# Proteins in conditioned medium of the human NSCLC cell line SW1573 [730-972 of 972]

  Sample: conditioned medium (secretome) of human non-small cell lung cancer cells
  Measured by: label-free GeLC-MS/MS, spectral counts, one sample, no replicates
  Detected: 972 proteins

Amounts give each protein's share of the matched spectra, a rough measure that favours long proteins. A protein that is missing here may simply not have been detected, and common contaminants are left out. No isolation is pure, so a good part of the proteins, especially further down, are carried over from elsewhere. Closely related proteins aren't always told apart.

Gene name,Protein,Amount (%)
PIR,Pirin,0.03
TNFRSF12A,Tumor necrosis factor receptor superfamily member 12A,0.03
ST13,Hsc70-interacting protein,0.03
NSFL1C,NSFL1 cofactor p47,0.03
ADAM17,Disintegrin and metalloproteinase domain-containing protein 17,0.03
KIAA0319L,Dyslexia-associated protein KIAA0319-like protein,0.03
PAFAH1B3,Platelet-activating factor acetylhydrolase IB subunit alpha1,0.03
PFN2,Profilin-2,0.03
UXS1,UDP-glucuronic acid decarboxylase 1,0.03
PHF5A,PHD finger-like domain-containing protein 5A,0.03
NUCB2,Nucleobindin-2,0.03
TFPI,Tissue factor pathway inhibitor,0.03
IMPDH2,Inosine-5'-monophosphate dehydrogenase 2,0.03
RNASE4,Ribonuclease 4,0.03
OLFML2A,Olfactomedin-like protein 2A,0.03
BAG2,BAG family molecular chaperone regulator 2,0.03
EIF3G,Eukaryotic translation initiation factor 3 subunit G,0.03
NRG1,"Pro-neuregulin-1, membrane-bound isoform",0.03
TMEM132A,Transmembrane protein 132A,0.03
WDR5,WD repeat-containing protein 5,0.03
TMA7,Translation machinery-associated protein 7,0.03
API5,Apoptosis inhibitor 5,0.03
NT5DC1,5'-nucleotidase domain-containing protein 1,0.03
CD59,CD59 glycoprotein,0.024
SIRPA,Tyrosine-protein phosphatase non-receptor type substrate 1,0.024
SNRPD3,Small nuclear ribonucleoprotein Sm D3,0.024
COL11A1,Collagen alpha-1(XI) chain,0.024
XPO1,Exportin-1,0.024
SLC38A10,Solute carrier family 38 member 10,0.024
PPP6C,Serine/threonine-protein phosphatase 6 catalytic subunit,0.024
PIN4,Peptidyl-prolyl cis-trans isomerase NIMA-interacting 4,0.024
TIMM9,Mitochondrial import inner membrane translocase subunit Tim9,0.024
SNRPB2,U2 small nuclear ribonucleoprotein B'',0.024
PLAUR,Urokinase plasminogen activator surface receptor,0.024
HSP90AB2P,Putative heat shock protein HSP 90-beta 2,0.024
ENOPH1,Enolase-phosphatase E1,0.024
KREMEN2,Kremen protein 2,0.024
GABARAPL2,Gamma-aminobutyric acid receptor-associated protein-like 2,0.024
SMC4,Structural maintenance of chromosomes protein 4,0.024
PTPA,Serine/threonine-protein phosphatase 2A activator,0.024
COPB1,Coatomer subunit beta,0.024
ALDH9A1,4-trimethylaminobutyraldehyde dehydrogenase,0.024
ANP32E,Acidic leucine-rich nuclear phosphoprotein 32 family member E,0.024
TIMM10,Mitochondrial import inner membrane translocase subunit Tim10,0.024
PPM1G,Protein phosphatase 1G,0.024
VEGFA,"Vascular endothelial growth factor A, long form",0.024
CPQ,Carboxypeptidase Q,0.024
MGAT1,"Alpha-1,3-mannosyl-glycoprotein 2-beta-N-acetylglucosaminyltransferase",0.024
HMGB3,High mobility group protein B3,0.024
RPS5,Small ribosomal subunit protein uS7,0.024
RGMB,Repulsive guidance molecule B,0.024
CBLN1,Cerebellin-1,0.024
CLN5,Bis(monoacylglycero)phosphate synthase CLN5,0.024
DNASE2,Deoxyribonuclease-2-alpha,0.024
CAPRIN1,Caprin-1,0.024
NAGA,Alpha-N-acetylgalactosaminidase,0.024
DIABLO,Diablo IAP-binding mitochondrial protein,0.024
HADH,"Hydroxyacyl-coenzyme A dehydrogenase, mitochondrial",0.024
GLRX,Glutaredoxin-1,0.024
IL1RAP,Interleukin-1 receptor accessory protein,0.024
AAMP,Angio-associated migratory cell protein,0.024
CA11,Carbonic anhydrase-related protein 11,0.024
EXOSC7,Exosome complex component RRP42,0.024
PLBD1,Phospholipase B-like 1,0.024
GMFB,Glia maturation factor beta,0.024
TUBB3,Tubulin beta-3 chain,0.024
RPS20,Small ribosomal subunit protein uS10,0.024
SGSH,N-sulphoglucosamine sulphohydrolase,0.024
NAGLU,Alpha-N-acetylglucosaminidase,0.024
PSMD14,26S proteasome non-ATPase regulatory subunit 14,0.024
TXNDC17,Thioredoxin domain-containing protein 17,0.024
RPS27,Small ribosomal subunit protein eS27,0.024
CKMT1A,"Creatine kinase U-type, mitochondrial",0.024
RPS17,Small ribosomal subunit protein eS17,0.024
RPL11,Large ribosomal subunit protein uL5,0.024
SRI,Sorcin,0.024
MRC2,C-type mannose receptor 2,0.024
PSME2,Proteasome activator complex subunit 2,0.024
KIAA1143,Uncharacterized protein KIAA1143,0.024
MOB1A,MOB kinase activator 1A,0.024
ZNF207,BUB3-interacting and GLEBS motif-containing protein ZNF207,0.024
REXO2,"Oligoribonuclease, mitochondrial",0.024
ATF6B,Cyclic AMP-dependent transcription factor ATF-6 beta,0.024
NIF3L1,NIF3-like protein 1,0.024
LOXL4,Lysyl oxidase homolog 4,0.024
SMC3,Structural maintenance of chromosomes protein 3,0.024
RANBP1,Ran-specific GTPase-activating protein,0.024
SNX3,Sorting nexin-3,0.024
GNB1,Guanine nucleotide-binding protein G(I)/G(S)/G(T) subunit beta-1,0.024
BLVRB,Flavin reductase (NADPH),0.024
COPS4,COP9 signalosome complex subunit 4,0.024
LMNB2,Lamin-B2,0.024
TINAGL1,Tubulointerstitial nephritis antigen-like,0.024
ISOC1,Isochorismatase domain-containing protein 1,0.024
DENR,Density-regulated protein,0.024
MAN2B1,Lysosomal alpha-mannosidase,0.024
THUMPD1,THUMP domain-containing protein 1,0.024
GLRX3,Glutaredoxin-3,0.024
RAB2A,Ras-related protein Rab-2A,0.024
UCHL3,Ubiquitin carboxyl-terminal hydrolase isozyme L3,0.024
KPNA2,Importin subunit alpha-1,0.024
SOD2,"Superoxide dismutase [Mn], mitochondrial",0.024
DUSP3,Dual specificity protein phosphatase 3,0.024
EEF1E1,Eukaryotic translation elongation factor 1 epsilon-1,0.024
RAB1A,Ras-related protein Rab-1A,0.024
RAB5C,Ras-related protein Rab-5C,0.024
LTBP4,Latent-transforming growth factor beta-binding protein 4,0.024
GYG1,Glycogenin-1,0.024
PAFAH1B1,Platelet-activating factor acetylhydrolase IB subunit beta,0.024
PITHD1,PITH domain-containing protein 1,0.024
TFG,Protein TFG,0.024
DCBLD2,"Discoidin, CUB and LCCL domain-containing protein 2",0.024
NEDD8,Ubiquitin-like protein NEDD8,0.024
HDAC1,Histone deacetylase 1,0.024
PSMB4,Proteasome subunit beta type-4,0.024
SEZ6L2,Seizure 6-like protein 2,0.024
NLN,"Neurolysin, mitochondrial",0.024
TBCB,Tubulin-folding cofactor B,0.024
SRP9,Signal recognition particle 9 kDa protein,0.024
ADGRG6,Adhesion G-protein coupled receptor G6,0.024
ELOC,Elongin-C,0.024
VPS29,Vacuolar protein sorting-associated protein 29,0.024
CLUH,Clustered mitochondria protein homolog,0.024
CALD1,Caldesmon,0.024
ACO1,Cytoplasmic aconitate hydratase,0.024
WARS1,"Tryptophan--tRNA ligase, cytoplasmic",0.024
HDDC2,5'-deoxynucleotidase HDDC2,0.024
ELAVL1,ELAV-like protein 1,0.024
CIAO1,Probable cytosolic iron-sulfur protein assembly protein CIAO1,0.024
SRPX2,Sushi repeat-containing protein SRPX2,0.018
SERPINF1,Pigment epithelium-derived factor,0.018
DFFA,DNA fragmentation factor subunit alpha,0.018
SNRPF,Small nuclear ribonucleoprotein F,0.018
BCCIP,BRCA2 and CDKN1A-interacting protein,0.018
CANX,Calnexin,0.018
SGTA,Small glutamine-rich tetratricopeptide repeat-containing protein alpha,0.018
CFAP20,Cilia- and flagella-associated protein 20,0.018
KYAT3,Kynurenine--oxoglutarate transaminase 3,0.018
DERA,Deoxyribose-phosphate aldolase,0.018
PLPBP,Pyridoxal phosphate homeostasis protein,0.018
DHFR,Dihydrofolate reductase,0.018
PSMD10,26S proteasome non-ATPase regulatory subunit 10,0.018
PWP1,Periodic tryptophan protein 1 homolog,0.018
SMC2,Structural maintenance of chromosomes protein 2,0.018
ADM,Pro-adrenomedullin,0.018
IFT25,Intraflagellar transport protein 25 homolog,0.018
FJX1,Four-jointed box protein 1,0.018
PPIL3,Peptidyl-prolyl cis-trans isomerase-like 3,0.018
FGFR4,Fibroblast growth factor receptor 4,0.018
CNPY3,Protein canopy homolog 3,0.018
MMP14,Matrix metalloproteinase-14,0.018
MARCKSL1,MARCKS-related protein,0.018
IGF2,Insulin-like growth factor 2,0.018
ITM2B,Integral membrane protein 2B,0.018
EDA2R,Tumor necrosis factor receptor superfamily member 27,0.018
NUP210,Nuclear pore membrane glycoprotein 210,0.018
LMAN1,Protein ERGIC-53,0.018
TCN2,Transcobalamin-2,0.018
DCLK1,Serine/threonine-protein kinase DCLK1,0.018
ADSS2,Adenylosuccinate synthetase isozyme 2,0.018
B3GNT2,"N-acetyllactosaminide beta-1,3-N-acetylglucosaminyltransferase 2",0.018
FZD6,Frizzled-6,0.018
SBDS,Ribosome maturation protein SBDS,0.018
CLIC4,Chloride intracellular channel protein 4,0.018
PDE6D,"Retinal rod rhodopsin-sensitive cGMP 3',5'-cyclic phosphodiesterase subunit delta",0.018
LSM4,U6 snRNA-associated Sm-like protein LSm4,0.018
RPS25,Small ribosomal subunit protein eS25,0.018
OLFML3,Olfactomedin-like protein 3,0.018
PSMD5,26S proteasome non-ATPase regulatory subunit 5,0.018
PDCD6,Programmed cell death protein 6,0.018
RBX1,E3 ubiquitin-protein ligase RBX1,0.018
PTMS,Parathymosin,0.018
TGFB1,Transforming growth factor beta-1 proprotein,0.018
SNRPD1,Small nuclear ribonucleoprotein Sm D1,0.018
VPS26A,Vacuolar protein sorting-associated protein 26A,0.018
PFDN1,Prefoldin subunit 1,0.018
DDX6,Probable ATP-dependent RNA helicase DDX6,0.018
PLBD2,Putative phospholipase B-like 2,0.018
PDCD6IP,Programmed cell death 6-interacting protein,0.018
PFDN4,Prefoldin subunit 4,0.018
UBA2,SUMO-activating enzyme subunit 2,0.018
AASDHPPT,L-aminoadipate-semialdehyde dehydrogenase-phosphopantetheinyl transferase,0.018
ECI1,"Enoyl-CoA delta isomerase 1, mitochondrial",0.018
H2BC13,Histone H2B type 1-L,0.018
NAA10,N-alpha-acetyltransferase 10,0.018
MFGE8,Lactadherin,0.018
USP39,Ubiquitin carboxyl-terminal hydrolase 39,0.018
C11orf68,UPF0696 protein C11orf68,0.018
XPO5,Exportin-5,0.018
CAST,Calpastatin,0.018
AP1G1,AP-1 complex subunit gamma-1,0.018
FAM50A,Protein FAM50A,0.018
RANBP3,Ran-binding protein 3,0.018
TSNAX,Translin-associated protein X,0.018
NIT2,Omega-amidase NIT2,0.018
PLIN3,Perilipin-3,0.018
HSD17B10,3-hydroxyacyl-CoA dehydrogenase type-2,0.018
UPF1,Regulator of nonsense transcripts 1,0.018
IPO9,Importin-9,0.018
AIFM1,"Apoptosis-inducing factor 1, mitochondrial",0.018
SAFB,Scaffold attachment factor B1,0.018
ANXA5,Annexin A5,0.018
HNRNPH3,Heterogeneous nuclear ribonucleoprotein H3,0.018
POLR2E,"DNA-directed RNA polymerases I, II, and III subunit RPABC1",0.018
EIF3K,Eukaryotic translation initiation factor 3 subunit K,0.018
BUD31,Protein BUD31 homolog,0.018
SEPHS1,"Selenide, water dikinase 1",0.018
SUMO1,Small ubiquitin-related modifier 1,0.018
SDCBP,Syntenin-1,0.018
RTN4,Reticulon-4,0.018
S100A10,Protein S100-A10,0.018
HMGN2,Non-histone chromosomal protein HMG-17,0.018
CBX1,Chromobox protein homolog 1,0.018
EIF4A3,Eukaryotic initiation factor 4A-III,0.018
HNRNPUL1,Heterogeneous nuclear ribonucleoprotein U-like protein 1,0.018
SF3B6,Splicing factor 3B subunit 6,0.018
RPS4X,"Small ribosomal subunit protein eS4, X isoform",0.018
SUPT6H,Transcription elongation factor SPT6,0.018
ALDOC,Fructose-bisphosphate aldolase C,0.018
RPRD1B,Regulation of nuclear pre-mRNA domain-containing protein 1B,0.018
ZYX,Zyxin,0.018
TK1,"Thymidine kinase, cytosolic",0.018
SH3BGRL3,SH3 domain-binding glutamic acid-rich-like protein 3,0.018
PRMT5,Protein arginine N-methyltransferase 5,0.018
PLOD2,"Procollagen-lysine,2-oxoglutarate 5-dioxygenase 2",0.018
PDLIM1,PDZ and LIM domain protein 1,0.018
TSKU,Tsukushi,0.018
OAF,Out at first protein homolog,0.018
PFDN5,Prefoldin subunit 5,0.018
MAN2B2,Epididymis-specific alpha-mannosidase,0.018
RPL19,Large ribosomal subunit protein eL19,0.018
RRAS2,Ras-related protein R-Ras2,0.018
NUDT2,Bis(5'-nucleosyl)-tetraphosphatase [asymmetrical],0.018
BTD,Biotinidase,0.018
TIMM13,Mitochondrial import inner membrane translocase subunit Tim13,0.018
TP53BP1,TP53-binding protein 1,0.018
C1QBP,"Complement component 1 Q subcomponent-binding protein, mitochondrial",0.018
WDR77,Methylosome protein WDR77,0.018
CZIB,CXXC motif containing zinc binding protein,0.018
MAD2L1,Mitotic spindle assembly checkpoint protein MAD2A,0.018
LIPA,Lysosomal acid lipase/cholesteryl ester hydrolase,0.018
USP7,Ubiquitin carboxyl-terminal hydrolase 7,0.018
FKBP14,Peptidyl-prolyl cis-trans isomerase FKBP14,0.018